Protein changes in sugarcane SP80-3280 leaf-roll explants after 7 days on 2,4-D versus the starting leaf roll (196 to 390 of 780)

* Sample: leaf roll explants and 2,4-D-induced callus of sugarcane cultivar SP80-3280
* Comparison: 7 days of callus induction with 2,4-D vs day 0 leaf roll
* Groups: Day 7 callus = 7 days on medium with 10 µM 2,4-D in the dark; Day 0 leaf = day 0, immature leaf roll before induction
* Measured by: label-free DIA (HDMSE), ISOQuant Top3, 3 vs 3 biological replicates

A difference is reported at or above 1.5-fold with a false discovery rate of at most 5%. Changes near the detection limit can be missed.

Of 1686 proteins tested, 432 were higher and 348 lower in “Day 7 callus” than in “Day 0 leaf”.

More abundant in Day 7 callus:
gene_or_accession	description	fold_change
Sspon.03G0002980-1A	triosephosphate isomerase, cytosolic-like	4.6×
Sspon.02G0012850-3C	glutathione transferase GST 23	4.6×
Sspon.03G0016680-2B	mitochondrial import receptor subunit TOM40-1	4.6×
Sspon.04G0030660-1P	3-ketoacyl-CoA thiolase 2, peroxisomal-like	4.6×
Sspon.08G0016040-2B	enolase 1	4.6×
Sspon.01G0003170-3C	phosphoserine aminotransferase 1, chloroplastic-like	4.6×
Sspon.02G0022200-2B	40S ribosomal protein S12	4.6×
Sspon.07G0007050-4D	actin-1	4.5×
Sspon.04G0014500-1A	aspartate aminotransferase	4.5×
Sspon.03G0020260-1A	Protein SUPPRESSOR OF K(+) TRANSPORT GROWTH DEFECT 1	4.5×
Sspon.02G0034090-1B	40S ribosomal protein S3-1	4.4×
Sspon.01G0033960-1A	Cysteine proteinase inhibitor 8	4.4×
Sspon.08G0011450-2B	polyadenylate-binding protein 2	4.4×
Sspon.05G0019670-1P	Pyruvate kinase 1, cytosolic	4.4×
Sspon.04G0017580-1A	thiosulfate/3-mercaptopyruvate sulfurtransferase 1, mitochondrial	4.3×
Sspon.03G0030050-1B	NADH--cytochrome b5 reductase 1	4.3×
Sspon.04G0001360-1A	pyrophosphate-energized vacuolar membrane proton pump-like	4.3×
Sspon.05G0003520-1A	glycine-rich protein 2-like	4.2×
Sspon.04G0014600-1A	citrate synthase, glyoxysomal-like	4×
Sspon.01G0008160-1A	acetate/butyrate--CoA ligase AAE7, peroxisomal-like	4×
Sspon.03G0031200-1B	trehalose-6-phosphate synthase15	4×
Sspon.02G0011520-1A	heat shock 70 kDa protein, mitochondrial-like	4×
Sspon.04G0018480-1A	splicing factor 3B subunit 1	3.9×
Sspon.03G0009080-3C	Glutamate synthase 1	3.9×
Sspon.04G0010070-4D	gibberellin receptor GID1L2	3.9×
Sspon.08G0020400-2C	ATP/GTP-binding protein family	3.9×
Sspon.07G0004610-2B	sulfite reductase [ferredoxin], chloroplastic	3.9×
Sspon.02G0019300-1A	trans-cinnamate 4-monooxygenase	3.8×
Sspon.06G0016170-1P	GDP-mannose 3,5-epimerase 2	3.8×
Sspon.06G0004300-2D	monodehydroascorbate reductase 4, cytosolic	3.7×
Sspon.01G0014160-1A	expansin-B3	3.7×
Sspon.02G0007310-1A	Nucleoside diphosphate kinase 1	3.7×
Sspon.06G0017120-2C	patatin-like protein 1	3.7×
Sspon.05G0000820-1A	pyruvate kinase, cytosolic isozyme	3.7×
Sspon.08G0021760-2C	pyrophosphate--fructose 6-phosphate 1-phosphotransferase subunit beta-like	3.7×
Sspon.04G0020720-2B	lysine-specific demethylase JMJ25-like	3.6×
Sspon.04G0011740-1A	acetolactate synthase	3.6×
Sspon.04G0013460-1P	cinnamoyl-CoA reductase 1	3.6×
Sspon.06G0019020-3C	glucan endo-1,3-beta-glucosidase-like	3.6×
Sspon.01G0012260-1A	EF hand family protein	3.5×
Sspon.06G0007740-1A	aminoaldehyde dehydrogenase 1b	3.5×
Sspon.01G0038840-1B	Imidazole glycerol phosphate synthase hisHF	3.5×
Sspon.07G0016560-2C	stem-specific protein TSJT1-like	3.5×
Sspon.06G0003280-1P	Ankyrin repeat domain-containing protein 2A-like	3.4×
Sspon.07G0012310-1A	cysteine-rich repeat secretory protein 55	3.4×
Sspon.02G0004830-1A	polygalacturonase inhibitor 1	3.4×
Sspon.07G0032980-1P	peroxidase 2-like	3.4×
Sspon.02G0034520-1B	cell wall protein IFF6-like	3.3×
Sspon.03G0006020-1A	aspartate aminotransferase, cytoplasmic	3.3×
Sspon.04G0013020-1A	Peroxisomal fatty acid beta-oxidation multifunctional protein	3.3×
Sspon.05G0031020-1C	oxygen-dependent coproporphyrinogen-III oxidase, chloroplastic	3.2×
Sspon.08G0004240-1A	haloacid dehalogenase-like hydrolase domain-containing protein 3	3.2×
Sspon.01G0022000-1A	Peroxidase 56	3.2×
Sspon.01G0040760-2C	cysteine proteinase inhibitor 8-like	3.2×
Sspon.06G0005670-1A	NADP-dependent glyceraldehyde-3-phosphate dehydrogenase	3.2×
Sspon.02G0004760-2B	Insulin-degrading enzyme-like 1 peroxisomal	3.2×
Sspon.04G0005750-4D	60S ribosomal protein L12-1	3.2×
Sspon.01G0008190-1A	argininosuccinate lyase, chloroplastic	3.1×
Sspon.01G0018700-1A	Cell division control protein 48 homolog D	3.1×
Sspon.03G0029970-1B	vegetative incompatibility protein HET-E-1-like	3×
Sspon.03G0022180-1P	eukaryotic translation initiation factor 3 subunit M-like	3×
Sspon.03G0015020-1P	peroxidase 5	3×
Sspon.02G0034720-2C	importin-5 isoform X2	2.9×
Sspon.03G0022020-1P	Ubiquitin carboxyl-terminal hydrolase 14-like	2.9×
Sspon.04G0021450-1B	DEAD-box ATP-dependent RNA helicase 34	2.9×
Sspon.05G0001970-3D	Plasma membrane ATPase	2.9×
Sspon.08G0014700-2B	mitogen-activated protein kinase 1	2.9×
Sspon.03G0014960-1A	dihydrolipoyl dehydrogenase 1, mitochondrial	2.9×
Sspon.02G0027190-2C	Ubiquitin carboxyl-terminal hydrolase 13	2.9×
Sspon.01G0014180-1P	beta-expansin 1a precursor	2.9×
Sspon.08G0016550-1P	probable aldo-keto reductase 2	2.9×
Sspon.06G0011870-1A	tryptophan synthase beta chain 1	2.9×
Sspon.01G0003170-1A	phosphoserine aminotransferase 1, chloroplastic-like	2.9×
Sspon.02G0007500-1A	probable inactive purple acid phosphatase 1	2.9×
Sspon.07G0016560-1A	stem-specific protein TSJT1-like	2.8×
Sspon.07G0020330-1A	phosphoribosylamine--glycine ligase-like isoform X1	2.8×
Sspon.07G0037760-1D	Argininosuccinate synthase, chloroplastic	2.8×
Sspon.04G0010540-1A	probable glutathione S-transferase GSTF1	2.8×
Sspon.01G0033570-1A	Protein EXPORTIN 1A	2.8×
Sspon.07G0001500-1A	40S ribosomal protein S12	2.8×
Sspon.03G0015920-1A	Thiamine pyrophosphate enzyme, C-terminal TPP-binding	2.8×
Sspon.03G0001350-2B	Fructokinase-1	2.8×
Sspon.04G0000920-1A	glutathione reductase, cytosolic	2.8×
Sspon.05G0008110-3C	protein HEAT INTOLERANT 4-like	2.8×
Sspon.07G0026880-3D	UDP-glucosyltransferase UGT13248-like	2.8×
Sspon.04G0014600-2B	citrate synthase, glyoxysomal-like	2.7×
Sspon.04G0020900-1A	L-lactate dehydrogenase	2.7×
Sspon.03G0028790-1B	Linoleate 9S-lipoxygenase 2	2.7×
Sspon.08G0006670-1A	3-hydroxyisobutyryl-CoA hydrolase-like protein 3 mitochondrial	2.7×
Sspon.03G0022530-1A	glutaminyl-tRNA synthetase	2.7×
Sspon.03G0016650-1A	pyruvate kinase, cytosolic isozyme	2.7×
Sspon.01G0009770-1A	probable nucleolar protein 5-2	2.7×
Sspon.03G0022180-1A	eukaryotic translation initiation factor 3 subunit M-like	2.7×
Sspon.02G0018440-1A	Calcium-dependent lipid-binding (CaLB domain) family protein	2.7×
Sspon.07G0004610-1A	sulfite reductase [ferredoxin], chloroplastic	2.7×
Sspon.01G0028910-1A	glucose-6-phosphate isomerase, cytosolic	2.6×
Sspon.02G0002580-2B	tol-Pal system protein TolB-like	2.6×
Sspon.07G0021680-1B	splicing factor U2af small subunit B	2.6×

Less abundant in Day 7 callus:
id	description	fold_change
Sspon.02G0021670-1A	ricin-like	3.9×
Sspon.07G0016410-1A	Photosynthetic NDH subunit of lumenal location 5, chloroplastic	3.8×
Sspon.02G0019880-2B	photosystem I reaction center subunit IV A	3.8×
Sspon.06G0021350-1B	glutamate decarboxylase-like isoform X1	3.8×
Sspon.01G0024520-3C	5-methyltetrahydropteroyltriglutamate--homocysteine methyltransferase 1	3.8×
Sspon.01G0061350-1P	Endoglucanase 10	3.7×
Sspon.05G0018690-1A	Abscisic stress ripening protein	3.6×
Sspon.02G0020140-1A	Granule-bound starch synthase 1b, chloroplastic/amyloplastic	3.6×
Sspon.07G0034060-1P	Crystal structure of the Sorghum bicolor dhurrinase 1	3.5×
Sspon.02G0003710-1A	UDP-arabinopyranose mutase 3	3.5×
Sspon.01G0029890-1A	fasciclin-like arabinogalactan protein 16	3.5×
Sspon.03G0020430-4D	triosephosphate isomerase, cytosolic	3.5×
Sspon.04G0021450-2P	inactive leucine-rich repeat receptor-like serine/threonine-protein kinase At1g60630	3.5×
Sspon.01G0022760-1A	chlorophyll a-b binding protein, chloroplastic	3.5×
Sspon.01G0025740-2B	Costars family protein	3.4×
Sspon.07G0012490-3D	dihydrolipoyl dehydrogenase 1, chloroplastic	3.4×
Sspon.01G0009300-1A	Sucrose synthase 3	3.4×
Sspon.05G0018310-3C	fructose-bisphosphate aldolase, chloroplastic	3.4×
Sspon.04G0003110-1A	annexin p35	3.3×
Sspon.07G0012270-4D	Fasciclin-like arabinogalactan protein 2	3.3×
Sspon.03G0006720-1A	hexokinase-6	3.3×
Sspon.01G0051970-1C	heat shock cognate 70 kDa protein 2	3.3×
Sspon.01G0004910-2D	Ras-related protein Rab11D	3.3×
Sspon.03G0015030-1A	peroxidase 1-like	3.2×
Sspon.04G0023800-1B	probable phospholipid hydroperoxide glutathione peroxidase	3.2×
Sspon.01G0001970-1A	glutathione S-transferase F11	3.2×
Sspon.05G0004990-1A	fasciclin-like arabinogalactan protein 8	3.2×
Sspon.07G0013790-1A	aspartic proteinase	3.2×
Sspon.04G0008070-3C	Phenylalanine/tyrosine ammonia-lyase	3.2×
Sspon.03G0011640-1A	probable inactive receptor kinase At2g26730	3.2×
Sspon.06G0012140-2D	UDP-glucose:2-hydroxyflavanone C-glucosyltransferase	3.2×
Sspon.03G0005860-2D	UDP-arabinopyranose mutase 1-like	3.1×
Sspon.05G0006450-1A	unnamed protein product	3.1×
Sspon.07G0015180-1A	Glutathione S-transferase DHAR2	3.1×
Sspon.06G0002600-1P	proteasome subunit beta type-1	3.1×
Sspon.04G0018470-1A	eukaryotic initiation factor 4A	3.1×
Sspon.04G0008040-9P	phenylalanine ammonia-lyase	3×
Sspon.02G0018980-1A	28 kDa ribonucleoprotein, chloroplastic-like	3×
Sspon.01G0021090-1A	monocopper oxidase-like protein SKU5	3×
Sspon.01G0001990-1A	Glutathione S-transferase F8, chloroplastic	3×
Sspon.04G0001610-2C	leucine aminopeptidase 2, chloroplastic	3×
Sspon.02G0026020-1A	mavicyanin-like	3×
Sspon.02G0036200-1B	chlorophyll a-b binding protein 1, chloroplastic	3×
Sspon.08G0030590-1D	aspartyl protease family protein At5g10770	3×
Sspon.04G0005100-1A	heat shock 70 kDa protein 17	3×
Sspon.03G0006720-1P	hexokinase-5	3×
Sspon.02G0013720-1A	phospholipid:diacylglycerol acyltransferase 1	2.9×
Sspon.01G0019000-2B	3-ketoacyl-CoA thiolase 2, peroxisomal-like	2.9×
Sspon.05G0022060-1B	Peroxidase 16	2.9×
Sspon.05G0002590-2C	UDP-N-acetylglucosamine diphosphorylase 2	2.9×
Sspon.01G0001680-1A	ADP,ATP carrier protein 1, mitochondrial-like	2.8×
Sspon.04G0020320-1A	UTP--glucose-1-phosphate uridylyltransferase-like	2.8×
Sspon.06G0015640-1A	long chain acyl-CoA synthetase 2	2.8×
Sspon.02G0017960-1A	superoxide dismutase	2.8×
Sspon.05G0016910-1A	chlorophyll a-b binding protein CP26, chloroplastic	2.8×
Sspon.02G0016740-1A	phosphoenolpyruvate carboxylase 2	2.8×
Sspon.06G0009750-3C	polyphenol oxidase I, chloroplastic-like	2.8×
Sspon.06G0008030-1A	aspartyl protease family protein At5g10770-like	2.7×
Sspon.03G0011410-1A	peroxiredoxin-2C	2.7×
Sspon.02G0032530-2B	ATPase 11 plasma membrane-type-related	2.7×
Sspon.06G0009190-2P	protein ECERIFERUM 26-like	2.6×
Sspon.08G0000430-2B	delta(24)-sterol reductase-like	2.6×
Sspon.05G0010500-1A	glutamate decarboxylase	2.6×
Sspon.01G0051580-1C	17.9 kDa class I heat shock protein-like	2.6×
Sspon.03G0001870-2D	probable methyltransferase PMT26	2.6×
Sspon.01G0027940-1A	serine hydroxymethyltransferase, mitochondrial	2.6×
Sspon.03G0017970-1A	40S ribosomal protein S5	2.6×
Sspon.01G0006840-2B	dynamin-related protein 4C	2.6×
Sspon.01G0021730-2B	heat shock 70 kDa protein, mitochondrial-like	2.6×
Sspon.06G0013830-1A	Serine hydroxymethyltransferase 4	2.5×
Sspon.03G0027920-2D	Villin-2	2.5×
Sspon.01G0011400-1A	Phospho-2-dehydro-3-deoxyheptonate aldolase 1, chloroplastic	2.5×
Sspon.04G0008050-1A	phenylalanine ammonia-lyase	2.5×
Sspon.01G0016990-1A	40S ribosomal protein S7	2.5×
Sspon.01G0045330-1B	subtilisin-like protease SBT1.7	2.5×
Sspon.06G0002400-3D	auxin-induced in root cultures protein 12-like	2.5×
Sspon.03G0024960-1A	Plasma membrane-associated cation-binding protein 1	2.5×
Sspon.07G0002150-1A	dnaJ homolog subfamily B member 4-like	2.5×
Sspon.04G0028640-1B	porphobilinogen deaminase, chloroplastic	2.4×
Sspon.02G0000970-2B	Alpha-galactosidase 3	2.4×
Sspon.02G0047360-2D	GDSL esterase/lipase	2.4×
Sspon.06G0005440-1A	D-3-phosphoglycerate dehydrogenase 2, chloroplastic	2.4×
Sspon.07G0031390-2D	PLASMODESMATA CALLOSE-BINDING PROTEIN 2	2.4×
Sspon.06G0009750-2B	polyphenol oxidase I, chloroplastic-like	2.4×
Sspon.06G0010980-1A	caffeic acid 3-O-methyltransferase	2.4×
Sspon.07G0006510-4D	Aldo-keto reductase family 4 member C9	2.4×
Sspon.02G0008920-1A	Thioredoxin superfamily protein	2.4×
Sspon.05G0006590-2B	salutaridine reductase-like	2.4×
Sspon.03G0038820-1C	villin-2	2.3×
Sspon.07G0011920-2B	NADH dehydrogenase [ubiquinone] 1 alpha subcomplex subunit 2	2.3×
Sspon.06G0004130-2C	protein-L-isoaspartate O-methyltransferase 1-like isoform X2	2.3×
Sspon.06G0019170-1A	sm-like protein LSM2	2.3×
Sspon.06G0012140-1A	UDP-glucose:2-hydroxyflavanone C-glucosyltransferase	2.3×
Sspon.02G0032530-3D		2.3×
Sspon.06G0007940-1A	transmembrane 9 superfamily member 9	2.3×
Sspon.06G0004560-1A	BAHD acyltransferase DCR	2.3×
Sspon.02G0008540-2B	Chitin elicitor-binding protein	2.3×